Homo sapiens CMP-N-acetylneuraminate-poly-alpha-2,8-sialyltransferase (ST8SIA4)

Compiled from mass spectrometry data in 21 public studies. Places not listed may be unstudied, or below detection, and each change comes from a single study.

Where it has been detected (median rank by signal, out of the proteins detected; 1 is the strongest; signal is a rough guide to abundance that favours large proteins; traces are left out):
- low-grade serous ovarian carcinoma cell lines  rank 1600 of 5500 (1 study)
- iPSC-derived macrophages  rank 2300 of 9100 (1 study)
- MCF7 cells  rank 3900 of 6400 (3 studies, 3000 to 5000)
- NCI-H929 cells  rank 5400 of 8500 (1 study)

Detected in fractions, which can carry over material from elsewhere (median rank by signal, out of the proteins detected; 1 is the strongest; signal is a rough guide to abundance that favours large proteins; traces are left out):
- PANC-1 cells, culture medium  rank 220 of 1200 (1 study)

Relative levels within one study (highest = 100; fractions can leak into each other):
- MCF7 cells 100, BT-549 cells 96, LCC2 cells 65, HCC1937 cells 40, down to SK-BR-3 cells 19
- COG-LL-317 cells 100, CCRF-CEM cells 56, TALL-104 cells 50, DND-41 cells 49, down to ALL-PO cells 19

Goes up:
- gemcitabine plus JNK-IN-8 vs gemcitabine alone, in human A375 melanoma cells: 2.8x (n=3)
- vemurafenib (24 h) vs untreated, in human A375 melanoma cells: 5.2x (n=3)
- IFN-beta deltaS13 10x vs mock, in human A549 lung epithelial cells carrying an ISG15-promoter Renilla reporter (AIR cells): 1.9x (n=3)
- TGS1 knockdown vs control shRNA, in human acute myeloid leukaemia cells: quantified only in TGS1 knockdown (n=3)
- day 4 of differentiation vs day 0 iPSCs, in human Ff-I01 iPSCs differentiated into hepatocyte-like cells in 2D culture: 26x (n=2)
- day 7 of differentiation vs day 0 iPSCs, in human Ff-I01 iPSCs differentiated into hepatocyte-like cells in 2D culture: 9x (n=3)
- day 9 of differentiation vs day 0 iPSCs, in human Ff-I01 iPSCs differentiated into hepatocyte-like cells in 2D culture: 8.4x (n=3)
- day 11 of differentiation vs day 0 iPSCs, in human Ff-I01 iPSCs differentiated into hepatocyte-like cells in 2D culture: 5.6x (n=3); this study has 3 more such comparisons
- triciribine (6 h) vs DMSO (6 h), in human KASUMI-10 acute lymphoblastic leukemia cells: 1.3x (n=4)
- triciribine (24 h) vs DMSO (24 h), in human KASUMI-10 acute lymphoblastic leukemia cells: 1.4x (n=4)
- long-term estrogen-deprived (LTED) cells in their own estrogen-free medium vs parental cells in normal medium, in human MCF7 breast cancer cells: 3.1x (n=3)
- long-term estrogen deprivation vs parental regular medium, in human MCF7 breast cancer cells: 3x (n=3)
- EZH2 inhibitor vs DMSO, in human SU-DHL-6 diffuse large B cell lymphoma cells: 1.7x (n=4)

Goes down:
- gefitinib-resistant HCC827/GR vs parental HCC827, in human HCC827 lung adenocarcinoma cells: quantified only in HCC827 parental (n=3)
- STARD7 shRNA knockdown vs control shRNA, in human MCF7 breast cancer cells: 5x (n=3)
- palbociclib (7 days) vs DMSO, in serum-free culture medium of human MDA-MB-231 breast cancer cells: 1.7x (n=3)
- 3 nM carfilzomib (16 h) vs DMSO, in human OPM2 multiple myeloma cells: 1.4x (n=3)
- STAU1 knockdown vs control, in human RD embryonal rhabdomyosarcoma cells: 3.4x (n=3)

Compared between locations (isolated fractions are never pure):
- late vs early endosomes, infected without amphotericin B, in Homo sapiens A549 cells: 1.7x lower (n=3)